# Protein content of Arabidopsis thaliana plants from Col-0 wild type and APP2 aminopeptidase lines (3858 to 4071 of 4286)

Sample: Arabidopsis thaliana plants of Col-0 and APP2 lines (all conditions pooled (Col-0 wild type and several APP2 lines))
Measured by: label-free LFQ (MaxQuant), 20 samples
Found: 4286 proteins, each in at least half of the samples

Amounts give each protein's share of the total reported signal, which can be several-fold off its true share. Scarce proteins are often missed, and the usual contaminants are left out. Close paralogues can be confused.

| Rank | Gene | Protein name | Amount (ppm) |
| --- | --- | --- | --- |
| 3858 | IJ | Protein Iojap, chloroplastic | 7.1 |
| 3859 | AT4G10970 | UAP56-interacting export factor 1 | 7.1 |
| 3860 | ALB4 | ALBINO3-like protein 1, chloroplastic | 7.1 |
| 3861 | VPS20.1 | Vacuolar protein sorting-associated protein 20 homolog 1 | 7.1 |
| 3862 | At3g04480 | Diphthine--ammonia ligase | 7.1 |
| 3863 | Mge2 | GrpE protein homolog 2, mitochondrial | 7.1 |
| 3864 | MDAR3 | Monodehydroascorbate reductase 3 | 7 |
| 3865 | PDLP3 | Plasmodesmata-located protein 3 | 7 |
| 3866 | At5g27970 | ARM repeat superfamily protein | 7 |
| 3867 | RH50 | DEAD-box ATP-dependent RNA helicase 50 | 7 |
| 3868 | NFD3 | Small ribosomal subunit protein uS11m | 7 |
| 3869 | At1g15060 | Alpha/beta hydrolase family protein | 7 |
| 3870 | MSI1 | Histone-binding protein MSI1 | 7 |
| 3871 | IPUT1 | Inositol phosphorylceramide glucuronosyltransferase 1 | 7 |
| 3872 | ALIS3 | ALA-interacting subunit 3 | 7 |
| 3873 | PEX7 | Peroxisome biogenesis protein 7 | 7 |
| 3874 | At5g14540 | AT5G14540 protein | 7 |
| 3875 | NUP133 | Nuclear pore complex protein NUP133 | 6.9 |
| 3876 | At4g27720.1 | Molybdate-anion transporter | 6.9 |
| 3877 | PAM71-HL | Protein PAM71-homolog, chloroplastic | 6.9 |
| 3878 | At2g43235 | Phosphoribosylformylglycinamidine synthase | 6.9 |
| 3879 | STA1 | Protein STABILIZED1 | 6.9 |
| 3880 | PAO5 | Probable polyamine oxidase 5 | 6.9 |
| 3881 | At1g73650 | Steroid 5-alpha reductase C-terminal domain-containing protein | 6.9 |
| 3882 | SAG13 | Senescence-associated protein 13 | 6.9 |
| 3883 | FLN2 | Fructokinase-like 2, chloroplastic | 6.9 |
| 3884 | LPEAT1 | Lysophospholipid acyltransferase LPEAT1 | 6.9 |
| 3885 | PDIL5-4/PDIL5-3 | Protein disulfide-isomerase 5-4 | 6.8 |
| 3886 | AT3G09210 | plastid transcriptionally active 13 | 6.8 |
| 3887 | ALT3/ALT2/ALT1 | Acyl-acyl carrier protein thioesterase ATL3, chloroplastic | 6.8 |
| 3888 | At1g24300 | GYF domain-containing protein | 6.8 |
| 3889 | PIRL9 | Plant intracellular Ras-group-related LRR protein 9 | 6.8 |
| 3890 | MCTP6 | Multiple C2 domain and transmembrane region protein 6 | 6.8 |
| 3891 | AL7/AL6 | PHD finger protein ALFIN-LIKE 7 | 6.8 |
| 3892 | RGTA1 | Geranylgeranyl transferase type-2 subunit alpha 1 | 6.8 |
| 3893 | CCR4-1 | Carbon catabolite repressor protein 4 homolog 1 | 6.8 |
| 3894 | EXPB1 | Expansin-B1 | 6.8 |
| 3895 | At2g32500 | At2g32500 | 6.8 |
| 3896 | LACS2 | Long chain acyl-CoA synthetase 2 | 6.8 |
| 3897 | At5g12410 | THUMP domain-containing protein | 6.7 |
| 3898 | At3g07030 | Alba DNA/RNA-binding protein | 6.7 |
| 3899 | TNO1 | Trans-Golgi network-localized SYP41-interacting protein 1 | 6.7 |
| 3900 | TON1B | Protein TONNEAU 1b | 6.7 |
| 3901 | RBL9 | RHOMBOID-like protein 9, chloroplastic | 6.7 |
| 3902 | AT3G27930 | outer membrane 47 | 6.7 |
| 3903 | UMK2 | Probable UMP-CMP kinase 2 | 6.7 |
| 3904 | At3g20800 | Cell differentiation protein RCD1 homolog | 6.7 |
| 3905 | CRSP | CO(2)-response secreted protease | 6.6 |
| 3906 | JAC1 | J domain-containing protein required for chloroplast accumulation response 1 | 6.6 |
| 3907 | VPS24-1 | Vacuolar protein sorting-associated protein 24 homolog 1 | 6.6 |
| 3908 | At3g13160 | Small ribosomal subunit protein mS79 (rPPR3b) | 6.6 |
| 3909 | SH3P3 | SH3 domain-containing protein 3 | 6.6 |
| 3910 | FBA1 | Fructose-bisphosphate aldolase 1, chloroplastic | 6.6 |
| 3911 | TH2 | Bifunctional TH2 protein, mitochondrial | 6.6 |
| 3912 | SRK2B | Serine/threonine-protein kinase SRK2B | 6.6 |
| 3913 | At2g34810 | Berberine bridge enzyme-like 16 | 6.6 |
| 3914 | At4g26480 | KH domain-containing protein At4g26480 | 6.6 |
| 3915 | ALDH3H1 | Aldehyde dehydrogenase family 3 member H1 | 6.6 |
| 3916 | TIC | Protein TIME FOR COFFEE | 6.6 |
| 3917 | AT3G04710 | tetratricopeptide repeat 10 | 6.5 |
| 3918 | At1g08530 | Chitinase-like protein | 6.5 |
| 3919 | At5g48900 | Probable pectate lyase 20 | 6.5 |
| 3920 | At1g04190 | tetratricopeptide repeat 3 | 6.5 |
| 3921 | OMR1 | Threonine dehydratase biosynthetic, chloroplastic | 6.5 |
| 3922 | DGK7 | Diacylglycerol kinase 7 | 6.5 |
| 3923 | AT1G33330.3_neo1 |  | 6.5 |
| 3924 | AT1G34220.2 |  | 6.5 |
| 3925 | AT4G10050 | protein phosphatase methylesterase | 6.5 |
| 3926 | At5g25040 | Probable folate-biopterin transporter 5 | 6.5 |
| 3927 | MitHPPK/DHPS | Folate synthesis bifunctional protein, mitochondrial | 6.5 |
| 3928 | LIP5 | Protein HOMOLOG OF MAMMALIAN LYST-INTERACTING PROTEIN 5 | 6.4 |
| 3929 | CBSDUF2 | DUF21 domain-containing protein At4g14230 | 6.4 |
| 3930 | SRC2 | Protein SRC2 homolog | 6.4 |
| 3931 | At4g11410 | NAD(P)-binding Rossmann-fold superfamily protein | 6.4 |
| 3932 | ALPHA-ADR | AP-2 complex subunit alpha-1 | 6.4 |
| 3933 | At3g05280 | Protein YIP | 6.4 |
| 3934 | MAP1D | Methionine aminopeptidase 1D, chloroplastic/mitochondrial | 6.4 |
| 3935 | At5g10460 | At5g10460 | 6.4 |
| 3936 | At1g33680 | KH domain-containing protein | 6.4 |
| 3937 | At3g59020 | Importin beta-like SAD2 homolog | 6.4 |
| 3938 | NUP35 | Nuclear pore complex protein NUP35 | 6.4 |
| 3939 | At3g54440 | beta-galactosidase | 6.4 |
| 3940 | At3g12640 | RNA binding (RRM/RBD/RNP motifs) family protein | 6.3 |
| 3941 | SCPL27 | Serine carboxypeptidase-like 27 | 6.3 |
| 3942 | CDS5 | Phosphatidate cytidylyltransferase 5, chloroplastic | 6.3 |
| 3943 | TOL2 | TOM1-like protein 2 | 6.3 |
| 3944 | CYP51G1 | Sterol 14-demethylase | 6.3 |
| 3945 | CYTC-2 | Cytochrome c-2 | 6.3 |
| 3946 | VPS9A | Vacuolar protein sorting-associated protein 9A | 6.3 |
| 3947 | TRS130 | Trafficking protein particle complex II-specific subunit 130 homolog | 6.3 |
| 3948 | At3g47610 | (thale cress) hypothetical protein | 6.3 |
| 3949 | PME17 | Probable pectinesterase/pectinesterase inhibitor 17 | 6.3 |
| 3950 | At3g28720 | (thale cress) hypothetical protein | 6.3 |
| 3951 | At1g54610 | Probable serine/threonine-protein kinase At1g54610 | 6.2 |
| 3952 | ABCB2 | ABC transporter B family member 2 | 6.2 |
| 3953 | At3g19900 | AT3G19900 protein | 6.2 |
| 3954 | SAC7 | Phosphoinositide phosphatase SAC7 | 6.2 |
| 3955 | VPS36 | Vacuolar protein sorting-associated protein 36 | 6.2 |
| 3956 | RGLG4 | E3 ubiquitin-protein ligase RGLG4 | 6.2 |
| 3957 | At4g38370 | Phosphoglycerate mutase family protein | 6.2 |
| 3958 | At1g73090 | Uncharacterized protein At1g73090 | 6.2 |
| 3959 | RABA2D | Ras-related protein RABA2d | 6.2 |
| 3960 | At3g59500 | Integral membrane HRF1 family protein | 6.2 |
| 3961 | At5g18200 | ADP-glucose phosphorylase | 6.2 |
| 3962 | ECH | Golgi apparatus membrane protein-like protein ECHIDNA | 6.2 |
| 3963 | OXA1L | Mitochondrial inner membrane protein OXA1-like | 6.2 |
| 3964 | LARP1C | La-related protein 1C | 6.1 |
| 3965 | VPS2.3 | Vacuolar protein sorting-associated protein 2 homolog 3 | 6.1 |
| 3966 | TIC22L | Protein TIC 22-like, chloroplastic | 6 |
| 3967 | DCI1 | Delta(3,5)-Delta(2,4)-dienoyl-CoA isomerase, peroxisomal | 6 |
| 3968 | At5g02590 | Tetratricopeptide repeat (TPR)-like superfamily protein | 6 |
| 3969 | At1g18440 | Peptidyl-tRNA hydrolase, chloroplastic | 6 |
| 3970 | WEB1 | Protein WEAK CHLOROPLAST MOVEMENT UNDER BLUE LIGHT 1 | 6 |
| 3971 | At4g25940 | Putative clathrin assembly protein At4g25940 | 6 |
| 3972 | LTO1 | Thiol-disulfide oxidoreductase LTO1 | 6 |
| 3973 | RANGAP2 | RAN GTPase-activating protein 2 | 6 |
| 3974 | RNU1 | U1 small nuclear ribonucleoprotein 70 kDa | 6 |
| 3975 | At4g38890 | tRNA-dihydrouridine(47) synthase [NAD(P)(+)]-like | 6 |
| 3976 | UGT80B1 | Sterol 3-beta-glucosyltransferase UGT80B1 | 6 |
| 3977 | CID7 | Polyadenylate-binding protein-interacting protein 7 | 6 |
| 3978 | AT3G17900 | TRAPP-interacting plant protein | 5.9 |
| 3979 | TUBB1 | Tubulin beta-1 chain | 5.9 |
| 3980 | AT3G24160.1_neo1 | putative type 1 membrane protein | 5.9 |
| 3981 | GRIP | Protein GRIP | 5.9 |
| 3982 | HSBP | Heat shock factor-binding protein | 5.9 |
| 3983 | At5g58770 | Dehydrodolichyl diphosphate synthase 2 | 5.8 |
| 3984 | DIR21 | Dirigent protein 21 | 5.8 |
| 3985 | LUH | Transcriptional corepressor LEUNIG_HOMOLOG | 5.8 |
| 3986 | AT4G08320 | tetratricopeptide repeat 8 | 5.8 |
| 3987 | FLA4 | Fasciclin-like arabinogalactan protein 4 | 5.8 |
| 3988 | SUC1 | Sucrose transport protein SUC1 | 5.8 |
| 3989 | AT5G55210.1 | Hygromycin-Sensitive 1 | 5.8 |
| 3990 | CYP76C1 | Cytochrome P450 76C1 | 5.8 |
| 3991 | HIPP26 | Heavy metal-associated isoprenylated plant protein 26 | 5.8 |
| 3992 | RH26 | DEAD-box ATP-dependent RNA helicase 26 | 5.7 |
| 3993 | CDC73 | Protein CDC73 homolog | 5.7 |
| 3994 | UBP24 | Ubiquitin carboxyl-terminal hydrolase 24 | 5.7 |
| 3995 | RPP8L4 | Probable disease resistance RPP8-like protein 4 | 5.7 |
| 3996 | RPI1 | Probable ribose-5-phosphate isomerase 1 | 5.7 |
| 3997 | CKL3 | Casein kinase 1-like protein 3 | 5.7 |
| 3998 | VPS51 | Vacuolar protein sorting-associated protein 51 homolog | 5.7 |
| 3999 | At3g19950 | E3 ubiquitin-protein ligase RING1-like | 5.7 |
| 4000 | ycf2-A | Protein Ycf2 | 5.7 |
| 4001 | LOX1 | Linoleate 9S-lipoxygenase 1 | 5.6 |
| 4002 | At5g11330 | FAD-binding domain-containing protein | 5.6 |
| 4003 | SCPL20 | Serine carboxypeptidase-like 20 | 5.6 |
| 4004 | At1g52590 | DCC family protein At1g52590, chloroplastic | 5.6 |
| 4005 | At5g18800/At3g06310 | NADH dehydrogenase [ubiquinone] 1 alpha subcomplex subunit 8-B | 5.6 |
| 4006 | At4g28300 | Formin-like protein (DUF1421) | 5.6 |
| 4007 | At4g29360 | Glucan endo-1,3-beta-glucosidase 12 | 5.6 |
| 4008 | PUX5 | Plant UBX domain-containing protein 5 | 5.6 |
| 4009 | CYP86A2/CYP86A4 | Cytochrome P450 86A2 | 5.5 |
| 4010 | PBE2 | Proteasome subunit beta type-5-B | 5.5 |
| 4011 | At2g03640 | At2g03640 | 5.5 |
| 4012 | PTI12 | PTI1-like tyrosine-protein kinase 2 | 5.5 |
| 4013 | PUX7 | Plant UBX domain-containing protein 7 | 5.5 |
| 4014 | STL2/STL1 | Probable glycosyltransferase STELLO2 | 5.5 |
| 4015 | At5g27450 | Mevalonate kinase | 5.4 |
| 4016 | LARP6B | La-related protein 6B | 5.4 |
| 4017 | COQ3 | Ubiquinone biosynthesis O-methyltransferase, mitochondrial | 5.4 |
| 4018 | GRV2 | DnaJ homolog subfamily C GRV2 | 5.4 |
| 4019 | TDT | Tonoplast dicarboxylate transporter | 5.4 |
| 4020 | KIN14B | Kinesin-like protein KIN-14B | 5.4 |
| 4021 | nad5arabC |  | 5.4 |
| 4022 | AAE1 | Butanoate--CoA ligase AAE1 | 5.4 |
| 4023 | HDA14 | Histone deacetylase 14, chloroplastic | 5.4 |
| 4024 | At3g60590 | Cytochrome P450 family protein | 5.4 |
| 4025 | SMG7 | Nonsense-mediated mRNA decay factor SMG7 | 5.3 |
| 4026 | URE | Urease | 5.3 |
| 4027 | MAP1A | Methionine aminopeptidase 1A | 5.3 |
| 4028 | PHT4;4 | Ascorbate transporter, chloroplastic | 5.3 |
| 4029 | CML10 | Calmodulin-like protein 10 | 5.3 |
| 4030 | MES14 | Putative methylesterase 14, chloroplastic | 5.3 |
| 4031 | At3g12650 | Transmembrane protein | 5.3 |
| 4032 | CUL4 | Cullin-4 | 5.2 |
| 4033 | At1g04970 | Putative BPI/LBP family protein At1g04970 | 5.2 |
| 4034 | At5g06660 | Calcium load-activated calcium channel | 5.2 |
| 4035 | CASP | Protein CASP | 5.2 |
| 4036 | VCR | Varicose-related protein | 5.2 |
| 4037 | COG6 | Conserved oligomeric Golgi complex subunit 6 | 5.2 |
| 4038 | LACS3 | Long chain acyl-CoA synthetase 3 | 5.2 |
| 4039 | PUB13 | U-box domain-containing protein 13 | 5.1 |
| 4040 | ABCB19 | ABC transporter B family member 19 | 5.1 |
| 4041 | ASK3/ASK1 | Shaggy-related protein kinase gamma | 5.1 |
| 4042 | AAE13 | Malonate--CoA ligase | 5.1 |
| 4043 | UBP1A | Oligouridylate-binding protein 1A | 5.1 |
| 4044 | At4g39840 | Cell wall integrity/stress response component-like protein | 5.1 |
| 4045 | PAE3 | Pectin acetylesterase 3 | 5.1 |
| 4046 | At4g23620 | Ribosomal protein L25/Gln-tRNA synthetase, anti-codon-binding domain-containing protein | 5.1 |
| 4047 | SEC5A | Exocyst complex component SEC5A | 5.1 |
| 4048 | PTAC12 | Protein PLASTID TRANSCRIPTIONALLY ACTIVE 12, chloroplastic | 5.1 |
| 4049 | At5g56890 | Protein kinase superfamily protein | 5 |
| 4050 | RH47 | DEAD-box ATP-dependent RNA helicase 47, mitochondrial | 5 |
| 4051 | MPK8 | Mitogen-activated protein kinase 8 | 5 |
| 4052 | At1g56423 | Uncharacterized protein | 5 |
| 4053 | VPS33 | Vacuolar protein-sorting-associated protein 33 homolog | 5 |
| 4054 | PME12 | Probable pectinesterase/pectinesterase inhibitor 12 | 5 |
| 4055 | AT5G16930 | ATPase family AAA Domain-containing protein 3A2, SHOT1 Binding ATPase 2 | 5 |
| 4056 | D6PKL1/D6PK/D6PKL3 | Serine/threonine-protein kinase D6PKL1 | 5 |
| 4057 | At5g55530 | (thale cress) hypothetical protein | 5 |
| 4058 | PER47 | Peroxidase 47 | 5 |
| 4059 | SBT4.14 | Subtilisin-like protease SBT4.14 | 5 |
| 4060 | At4g00750 | Probable methyltransferase PMT15 | 5 |
| 4061 | SDC | Serine decarboxylase | 4.9 |
| 4062 | CPN60B3 | Chaperonin 60 subunit beta 3, chloroplastic | 4.9 |
| 4063 | At1g78040 | Pollen Ole e 1 allergen and extensin family protein | 4.9 |
| 4064 | At4g17650 | (thale cress) hypothetical protein | 4.9 |
| 4065 | At2g38770 | MOS4-ASSOCIATED COMPLEX 7, EMBRYO DEFECTIVE 2765 | 4.9 |
| 4066 | DELTA-ADR | AP-3 complex subunit delta | 4.9 |
| 4067 | At2g18690 | Transmembrane protein | 4.9 |
| 4068 | ABCF5 | ABC transporter F family member 5 | 4.9 |
| 4069 | ANN3 | Annexin D3 | 4.8 |
| 4070 | CLPS3 | Protein CLP1 homolog | 4.8 |
| 4071 | RRA3 | Arabinosyltransferase RRA3 | 4.8 |